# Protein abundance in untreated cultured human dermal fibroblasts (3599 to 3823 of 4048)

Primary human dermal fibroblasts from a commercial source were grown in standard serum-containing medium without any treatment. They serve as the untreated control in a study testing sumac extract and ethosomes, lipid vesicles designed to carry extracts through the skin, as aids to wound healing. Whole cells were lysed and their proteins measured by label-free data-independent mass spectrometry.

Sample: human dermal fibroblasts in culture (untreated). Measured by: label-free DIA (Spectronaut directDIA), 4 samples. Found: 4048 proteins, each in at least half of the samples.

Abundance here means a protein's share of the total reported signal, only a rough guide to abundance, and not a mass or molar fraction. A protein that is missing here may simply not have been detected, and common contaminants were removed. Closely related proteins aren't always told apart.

FAM180A (Protein FAM180A) [Q6UWF9]: 10 ppm; MOSPD2 (Motile sperm domain-containing protein 2) [Q8NHP6]: 10 ppm; CIP2A (Protein CIP2A) [Q8TCG1]: 10 ppm; MRPL39 (Large ribosomal subunit protein mL39) [Q9NYK5]: 10 ppm, seen in 3 of 4; RPP25 (Ribonuclease P protein subunit p25) [Q9BUL9]: 10 ppm; NBN (Nibrin) [O60934]: 10 ppm; ERLEC1 (Endoplasmic reticulum lectin 1) [Q96DZ1]: 10 ppm; ARID1A (AT-rich interactive domain-containing protein 1A) [O14497]: 10 ppm; RRP8 (Ribosomal RNA-processing protein 8) [O43159]: 10 ppm; SCRIB (Protein scribble homolog) [Q14160]: 10 ppm; MED19 (Mediator of RNA polymerase II transcription subunit 19) [A0JLT2]: 10 ppm; PIK3C2A (Phosphatidylinositol 4-phosphate 3-kinase C2 domain-containing subunit alpha) [O00443]: 10 ppm.
ITCH (E3 ubiquitin-protein ligase Itchy homolog) [Q96J02]: 9.9 ppm; CDK5 (Cyclin-dependent kinase 5) [Q00535]: 9.9 ppm; TRMT1L (tRNA (guanine(27)-N(2))-dimethyltransferase) [Q7Z2T5]: 9.9 ppm; STAB2 (Stabilin-2) [Q8WWQ8]: 9.9 ppm; ELOA (Elongin-A) [Q14241]: 9.9 ppm; EXOC2 (Exocyst complex component 2) [Q96KP1]: 9.8 ppm; F8A1 (40-kDa huntingtin-associated protein) [P23610]: 9.8 ppm; IFT80 (Intraflagellar transport protein 80 homolog) [Q9P2H3]: 9.8 ppm; DTX3L (E3 ubiquitin-protein ligase DTX3L) [Q8TDB6]: 9.8 ppm; EXOC5 (Exocyst complex component 5) [O00471]: 9.8 ppm; SPG21 (Maspardin) [Q9NZD8]: 9.8 ppm; EXD2 (Exonuclease 3'-5' domain-containing protein 2) [Q9NVH0]: 9.8 ppm, seen in 3 of 4.
COMMD4 (COMM domain-containing protein 4) [Q9H0A8]: 9.7 ppm; GGH (Gamma-glutamyl hydrolase) [Q92820]: 9.7 ppm; MRPS5 (Small ribosomal subunit protein uS5m) [P82675]: 9.7 ppm; MROH1 (Maestro heat-like repeat-containing protein family member 1) [Q8NDA8]: 9.7 ppm; TCF4 (Transcription factor 4) [P15884]: 9.7 ppm; ITSN2 (Intersectin-2) [Q9NZM3]: 9.7 ppm; TRIM56 (E3 ubiquitin-protein ligase TRIM56) [Q9BRZ2]: 9.7 ppm; RDH14 (Retinol dehydrogenase 14) [Q9HBH5]: 9.7 ppm; USP34 (Ubiquitin carboxyl-terminal hydrolase 34) [Q70CQ2]: 9.7 ppm; NCDN (Neurochondrin) [Q9UBB6]: 9.6 ppm; YARS2 (Tyrosine--tRNA ligase, mitochondrial) [Q9Y2Z4]: 9.6 ppm; EXOC1 (Exocyst complex component 1) [Q9NV70]: 9.6 ppm.
ARMC6 (Armadillo repeat-containing protein 6) [Q6NXE6]: 9.6 ppm; SLC44A1 (Choline transporter-like protein 1) [Q8WWI5]: 9.5 ppm; MTR (Methionine synthase) [Q99707]: 9.5 ppm; MGAT1 (Alpha-1,3-mannosyl-glycoprotein 2-beta-N-acetylglucosaminyltransferase) [P26572]: 9.5 ppm, seen in 3 of 4; RIF1 (Telomere-associated protein RIF1) [Q5UIP0]: 9.5 ppm; KANK1 (KN motif and ankyrin repeat domain-containing protein 1) [Q14678]: 9.5 ppm; CASP4 (Caspase-4) [P49662]: 9.5 ppm; GRWD1 (Glutamate-rich WD repeat-containing protein 1) [Q9BQ67]: 9.5 ppm; GORAB (RAB6-interacting golgin) [Q5T7V8]: 9.5 ppm; TRAF3IP1 (TRAF3-interacting protein 1) [Q8TDR0]: 9.5 ppm; DOCK7 (Dedicator of cytokinesis protein 7) [Q96N67]: 9.5 ppm; RRM1 (Ribonucleoside-diphosphate reductase large subunit) [P23921]: 9.5 ppm.
ASCC3 (Activating signal cointegrator 1 complex subunit 3) [Q8N3C0]: 9.5 ppm; VRK2 (Serine/threonine-protein kinase VRK2) [Q86Y07]: 9.4 ppm; IGFBP6 (Insulin-like growth factor-binding protein 6) [P24592]: 9.4 ppm; TMX4 (Thioredoxin-related transmembrane protein 4) [Q9H1E5]: 9.4 ppm; AAR2 (Protein AAR2 homolog) [Q9Y312]: 9.4 ppm, seen in 3 of 4; PANK4 (4'-phosphopantetheine phosphatase) [Q9NVE7]: 9.4 ppm, seen in 3 of 4; EPN2 (Epsin-2) [O95208]: 9.4 ppm; ARHGAP35 (Rho GTPase-activating protein 35) [Q9NRY4]: 9.4 ppm; ZNF609 (Zinc finger protein 609) [O15014]: 9.4 ppm; RBM15 (RNA-binding protein 15) [Q96T37]: 9.4 ppm; NDUFAF3 (NADH dehydrogenase [ubiquinone] 1 alpha subcomplex assembly factor 3) [Q9BU61]: 9.4 ppm; STAT3 (Signal transducer and activator of transcription 3) [P40763]: 9.4 ppm.
NIPSNAP1 (Protein NipSnap homolog 1) [Q9BPW8]: 9.4 ppm; ZFP91 (E3 ubiquitin-protein ligase ZFP91) [Q96JP5]: 9.4 ppm, seen in 3 of 4; SUN1 (SUN domain-containing protein 1) [O94901]: 9.3 ppm; GMFG (Glia maturation factor gamma) [O60234]: 9.3 ppm; GPRASP2 (G-protein coupled receptor-associated sorting protein 2) [Q96D09]: 9.3 ppm; NAGLU (Alpha-N-acetylglucosaminidase) [P54802]: 9.3 ppm; DCUN1D1 (DCN1-like protein 1) [Q96GG9]: 9.3 ppm; HMGA2 (High mobility group protein HMGI-C) [P52926]: 9.3 ppm; SLC39A7 (Zinc transporter SLC39A7) [Q92504]: 9.3 ppm; PAG1 (Phosphoprotein associated with glycosphingolipid-enriched microdomains 1) [Q9NWQ8]: 9.3 ppm; SRCAP (Helicase SRCAP) [Q6ZRS2]: 9.3 ppm; ARHGEF11 (Rho guanine nucleotide exchange factor 11) [O15085]: 9.2 ppm.
RANBP6 (Ran-binding protein 6) [O60518]: 9.2 ppm, seen in 2 of 4; UBE4B (Ubiquitin conjugation factor E4 B) [O95155]: 9.2 ppm; PIP5K1A (Phosphatidylinositol 4-phosphate 5-kinase type-1 alpha) [Q99755]: 9.2 ppm; POLR2C (DNA-directed RNA polymerase II subunit RPB3) [P19387]: 9.2 ppm; PRPSAP1 (Phosphoribosyl pyrophosphate synthase-associated protein 1) [Q14558]: 9.2 ppm; GID8 (Glucose-induced degradation protein 8 homolog) [Q9NWU2]: 9.1 ppm; HEMK2 (Methyltransferase HEMK2) [Q9Y5N5]: 9.1 ppm; SBF1 (SET binding factor 1) [A0A8I5KR05]: 9.1 ppm; CDC16 (Cell division cycle protein 16 homolog) [Q13042]: 9.1 ppm; NDUFS7 (NADH dehydrogenase [ubiquinone] iron-sulfur protein 7, mitochondrial) [O75251]: 9.1 ppm; NOL6 (Nucleolar protein 6) [Q9H6R4]: 9.1 ppm; TAB1 (TGF-beta-activated kinase 1 and MAP3K7-binding protein 1) [Q15750]: 9 ppm.
AP1S1 (AP-1 complex subunit sigma-1A) [P61966]: 9 ppm; SPHK1 (Sphingosine kinase 1) [Q9NYA1]: 9 ppm; SPTLC2 (Serine palmitoyltransferase 2) [O15270]: 9 ppm; SCFD2 (Sec1 family domain-containing protein 2) [Q8WU76]: 9 ppm; TAP2 (Antigen peptide transporter 2) [Q03519]: 9 ppm, seen in 3 of 4; GPATCH1 (G patch domain-containing protein 1) [Q9BRR8]: 9 ppm; CHD1L (Chromodomain-helicase-DNA-binding protein 1-like) [Q86WJ1]: 9 ppm; KIF1B (Kinesin-like protein KIF1B) [O60333]: 9 ppm; C5orf24 (UPF0461 protein C5orf24) [Q7Z6I8]: 8.9 ppm; BPGM (Bisphosphoglycerate mutase) [P07738]: 8.9 ppm; NUP188 (Nucleoporin NUP188) [Q5SRE5]: 8.9 ppm; RRM2 (Ribonucleoside-diphosphate reductase subunit M2) [P31350]: 8.9 ppm, seen in 3 of 4.
SPATS2 (Spermatogenesis-associated serine-rich protein 2) [Q86XZ4]: 8.9 ppm; SMARCD3 (SWI/SNF-related matrix-associated actin-dependent regulator of chromatin subfamily D member 3) [Q6STE5]: 8.9 ppm; APBB1IP (Amyloid beta A4 precursor protein-binding family B member 1-interacting protein) [Q7Z5R6]: 8.9 ppm; GIGYF1 (GRB10-interacting GYF protein 1) [O75420]: 8.8 ppm; HMBS (Porphobilinogen deaminase) [P08397]: 8.8 ppm; WIPI1 (WD repeat domain phosphoinositide-interacting protein 1) [Q5MNZ9]: 8.8 ppm; MACO1 (Macoilin) [Q8N5G2]: 8.8 ppm; UMAD1 (UBAP1-MVB12-associated (UMA)-domain containing protein 1) [C9J7I0]: 8.8 ppm; PPP4R3A (Serine/threonine-protein phosphatase 4 regulatory subunit 3A) [Q6IN85]: 8.7 ppm; NOC2L (Nucleolar complex protein 2 homolog) [Q9Y3T9]: 8.7 ppm; GTF3C5 (General transcription factor 3C polypeptide 5) [Q9Y5Q8]: 8.7 ppm; CUL3 (Cullin-3) [Q13618]: 8.7 ppm.
HSF1 (Heat shock factor protein 1) [Q00613]: 8.7 ppm; ARID5B (AT-rich interactive domain-containing protein 5B) [Q14865]: 8.7 ppm; GLCCI1 (Glucocorticoid-induced transcript 1 protein) [Q86VQ1]: 8.6 ppm; GIT1 (ARF GTPase-activating protein GIT1) [Q9Y2X7]: 8.6 ppm; UBA7 (Ubiquitin-like modifier-activating enzyme 7) [P41226]: 8.6 ppm; MED8 (Mediator of RNA polymerase II transcription subunit 8) [Q96G25]: 8.6 ppm; CDH6 (Cadherin-6) [P55285]: 8.6 ppm; ZNF148 (Zinc finger protein 148) [Q9UQR1]: 8.6 ppm; CCM2 (Cerebral cavernous malformations 2 protein) [Q9BSQ5]: 8.6 ppm; GGA1 (ADP-ribosylation factor-binding protein GGA1) [Q9UJY5]: 8.5 ppm; RCOR3 (REST corepressor 3) [Q9P2K3]: 8.5 ppm; PTPRK (Receptor-type tyrosine-protein phosphatase kappa) [Q15262]: 8.5 ppm.
RAI1 (Retinoic acid-induced protein 1) [Q7Z5J4]: 8.5 ppm; UHRF1 (E3 ubiquitin-protein ligase UHRF1) [Q96T88]: 8.5 ppm; PDCD11 (Protein RRP5 homolog) [Q14690]: 8.5 ppm; WDR18 (WD repeat-containing protein 18) [Q9BV38]: 8.5 ppm; DDX18 (ATP-dependent RNA helicase DDX18) [Q9NVP1]: 8.4 ppm; ANAPC7 (Anaphase-promoting complex subunit 7) [Q9UJX3]: 8.4 ppm; SAMD4B (Protein Smaug homolog 2) [Q5PRF9]: 8.4 ppm; TSEN34 (tRNA-splicing endonuclease subunit Sen34) [Q9BSV6]: 8.4 ppm; SDC2 (Syndecan-2) [P34741]: 8.4 ppm; CDC37L1 (Hsp90 co-chaperone Cdc37-like 1) [Q7L3B6]: 8.3 ppm; SSU72 (RNA polymerase II subunit A C-terminal domain phosphatase SSU72) [Q9NP77]: 8.3 ppm; JMJD6 (Bifunctional arginine demethylase and lysyl-hydroxylase JMJD6) [Q6NYC1]: 8.3 ppm.
GIT2 (ARF GTPase-activating protein GIT2) [Q14161]: 8.3 ppm; GTPBP1 (GTP-binding protein 1) [O00178]: 8.2 ppm; TBC1D23 (TBC1 domain family member 23) [Q9NUY8]: 8.2 ppm; POP4 (Ribonuclease P protein subunit p29) [O95707]: 8.2 ppm; PAK1 (Serine/threonine-protein kinase PAK 1) [Q13153]: 8.2 ppm; PTRH1 (Peptidyl-tRNA hydrolase) [Q86Y79]: 8.2 ppm; STARD13 (StAR-related lipid transfer protein 13) [Q9Y3M8]: 8.2 ppm; LPIN1 (Phosphatidate phosphatase LPIN1) [Q14693]: 8.2 ppm; SEH1L (Nucleoporin SEH1) [Q96EE3]: 8.2 ppm; ARL1 (ADP-ribosylation factor-like protein 1) [P40616]: 8.2 ppm; FNBP1L (Formin-binding protein 1-like) [Q5T0N5]: 8.1 ppm; LDAH (Lipid droplet-associated hydrolase) [Q9H6V9]: 8.1 ppm.
BIRC5 (Baculoviral IAP repeat-containing protein 5) [O15392]: 8.1 ppm; MAPK14 (Mitogen-activated protein kinase 14) [Q16539]: 8.1 ppm; EMC1 (ER membrane protein complex subunit 1) [Q8N766]: 8.1 ppm; YAE1 (Protein YAE1 homolog) [Q9NRH1]: 8.1 ppm; SAMD9 (Sterile alpha motif domain-containing protein 9) [Q5K651]: 8.1 ppm; NCAPG (Condensin complex subunit 3) [Q9BPX3]: 8.1 ppm; NSMAF (Protein FAN) [Q92636]: 8.1 ppm; PPL (Periplakin) [O60437]: 8 ppm; GNE (Bifunctional UDP-N-acetylglucosamine 2-epimerase/N-acetylmannosamine kinase) [Q9Y223]: 8 ppm; TM9SF4 (Transmembrane 9 superfamily member 4) [Q92544]: 8 ppm; RELL1 (RELT-like protein 1) [Q8IUW5]: 8 ppm; DSE (Dermatan-sulfate epimerase) [Q9UL01]: 8 ppm.
DDX52 (Probable ATP-dependent RNA helicase DDX52) [Q9Y2R4]: 8 ppm; ESS2 (Splicing factor ESS-2 homolog) [Q96DF8]: 8 ppm, seen in 3 of 4; DNMT1 (DNA (cytosine-5)-methyltransferase 1) [P26358]: 8 ppm; EHBP1L1 (EH domain-binding protein 1-like protein 1) [Q8N3D4]: 7.9 ppm; MDC1 (Mediator of DNA damage checkpoint protein 1) [Q14676]: 7.9 ppm; GSDME (Gasdermin-E) [O60443]: 7.8 ppm; CDR2L (Cerebellar degeneration-related protein 2-like) [Q86X02]: 7.8 ppm; BPNT1 (3'(2'),5'-bisphosphate nucleotidase 1) [O95861]: 7.8 ppm; RSRC1 (Serine/Arginine-related protein 53) [Q96IZ7]: 7.8 ppm; SNX8 (Sorting nexin-8) [Q9Y5X2]: 7.8 ppm; CAB39 (Calcium-binding protein 39) [Q9Y376]: 7.7 ppm; MSH2 (DNA mismatch repair protein Msh2) [P43246]: 7.7 ppm.
CRLF3 (Cytokine receptor-like factor 3) [Q8IUI8]: 7.7 ppm; LYAR (Cell growth-regulating nucleolar protein) [Q9NX58]: 7.7 ppm; LMF2 (Lipase maturation factor 2) [Q9BU23]: 7.7 ppm, seen in 2 of 4; IVD (Isovaleryl-CoA dehydrogenase, mitochondrial) [P26440]: 7.7 ppm; NADK2 (NAD kinase 2, mitochondrial) [Q4G0N4]: 7.7 ppm; GTF2H1 (General transcription factor IIH subunit 1) [P32780]: 7.7 ppm; PHLDA2 (Pleckstrin homology-like domain family A member 2) [Q53GA4]: 7.7 ppm; USP7 (Ubiquitin carboxyl-terminal hydrolase 7) [Q93009]: 7.6 ppm; NDUFS2 (NADH dehydrogenase [ubiquinone] iron-sulfur protein 2, mitochondrial) [O75306]: 7.6 ppm; TBC1D9B (TBC1 domain family member 9B) [Q66K14]: 7.6 ppm; DTNA (Dystrobrevin) [A0A7P0T8Y5]: 7.6 ppm, seen in 2 of 4; PTGIS (Prostacyclin synthase) [Q16647]: 7.6 ppm.
PPP6R3 (Serine/threonine-protein phosphatase 6 regulatory subunit 3) [Q5H9R7]: 7.6 ppm; KDM1A (Lysine-specific histone demethylase 1A) [O60341]: 7.6 ppm; CENPF (Centromere protein F) [P49454]: 7.5 ppm; DOK1 (Docking protein 1) [Q99704]: 7.5 ppm; RPS6KA4 (Ribosomal protein S6 kinase alpha-4) [O75676]: 7.5 ppm; GNPDA2 (Glucosamine-6-phosphate deaminase 2) [Q8TDQ7]: 7.5 ppm; SUPT5H (Transcription elongation factor SPT5) [O00267]: 7.5 ppm; SPIRE1 (Protein spire homolog 1) [Q08AE8]: 7.4 ppm; WBP4 (WW domain-binding protein 4) [O75554]: 7.4 ppm; NF1 (Neurofibromin) [P21359]: 7.4 ppm; RRP1B (Ribosomal RNA processing protein 1 homolog B) [Q14684]: 7.4 ppm; DDX20 (Probable ATP-dependent RNA helicase DDX20) [Q9UHI6]: 7.3 ppm.
PCM1 (Pericentriolar material 1 protein) [Q15154]: 7.3 ppm; CLDN11 (Claudin-11) [O75508]: 7.3 ppm, seen in 3 of 4; E2F4 (Transcription factor E2F4) [Q16254]: 7.3 ppm; LSM6 (U6 snRNA-associated Sm-like protein LSm6) [P62312]: 7.3 ppm, seen in 3 of 4; ADSL (Adenylosuccinate lyase) [P30566]: 7.3 ppm; FABP1 (Fatty acid-binding protein, liver) [P07148]: 7.2 ppm; BNIP3L (BCL2/adenovirus E1B 19 kDa protein-interacting protein 3-like) [O60238]: 7.2 ppm; PALS1 (Protein PALS1) [Q8N3R9]: 7.2 ppm; SYDE1 (Rho GTPase-activating protein SYDE1) [Q6ZW31]: 7.2 ppm; GGT7 (Glutathione hydrolase 7) [Q9UJ14]: 7.2 ppm; LIG1 (DNA ligase 1) [P18858]: 7.2 ppm; MAP3K4 (Mitogen-activated protein kinase kinase kinase 4) [Q9Y6R4]: 7.1 ppm.
XRN1 (5'-3' exoribonuclease 1) [Q8IZH2]: 7.1 ppm; PRKD1 (Serine/threonine-protein kinase D1) [Q15139]: 7.1 ppm; UBE3C (Ubiquitin-protein ligase E3C) [Q15386]: 7.1 ppm; MYCBP2 (E3 ubiquitin-protein ligase MYCBP2) [O75592]: 7.1 ppm; ATP6V0A1 (V-type proton ATPase subunit a) [A0A994J3Z0]: 7 ppm; NDC80 (Kinetochore protein NDC80 homolog) [O14777]: 7 ppm; BLOC1S1 (Biogenesis of lysosome-related organelles complex 1 subunit 1) [P78537]: 7 ppm; POFUT2 (GDP-fucose protein O-fucosyltransferase 2) [Q9Y2G5]: 7 ppm; ARL15 (ADP-ribosylation factor-like protein 15) [Q9NXU5]: 6.9 ppm; KIF16B (Kinesin-like protein KIF16B) [Q96L93]: 6.9 ppm; BIRC2 (Baculoviral IAP repeat-containing protein 2) [Q13490]: 6.9 ppm; TATDN1 (Deoxyribonuclease TATDN1) [Q6P1N9]: 6.9 ppm, seen in 3 of 4.
TBC1D2 (TBC1 domain family member 2A) [Q9BYX2]: 6.9 ppm; LTN1 (E3 ubiquitin-protein ligase listerin) [O94822]: 6.9 ppm; COG5 (Conserved oligomeric Golgi complex subunit 5) [Q9UP83]: 6.9 ppm; PTRH2 (Peptidyl-tRNA hydrolase 2, mitochondrial) [Q9Y3E5]: 6.8 ppm; RAP2C (Ras-related protein Rap-2c) [Q9Y3L5]: 6.8 ppm; DCUN1D5 (DCN1-like protein 5) [Q9BTE7]: 6.8 ppm; CMAS (N-acylneuraminate cytidylyltransferase) [Q8NFW8]: 6.8 ppm; NADSYN1 (Glutamine-dependent NAD(+) synthetase) [Q6IA69]: 6.7 ppm; ABHD12 (Lysophosphatidylserine lipase ABHD12) [Q8N2K0]: 6.7 ppm.